**Klk10 (Kallikrein j) in Mus musculus**

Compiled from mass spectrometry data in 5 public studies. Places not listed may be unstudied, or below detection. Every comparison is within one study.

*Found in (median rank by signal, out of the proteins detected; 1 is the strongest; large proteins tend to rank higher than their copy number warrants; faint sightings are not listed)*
* skin  rank 700 of 5400 (2 studies, 220 to 1200)
* stomach  rank 2500 of 7700 (3 studies, 1700 to 4200)

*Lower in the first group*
* secreted proteins in concentrated culture supernatant of mouse 9091 pancreatic cancer cells; trametinib plus nintedanib (3 days) vs untreated: quantified only in 9091 control (n=3)
* secreted proteins in concentrated culture supernatant of mouse 9091 pancreatic cancer cells; trametinib plus nintedanib (7 days) vs untreated: quantified only in 9091 control (n=3)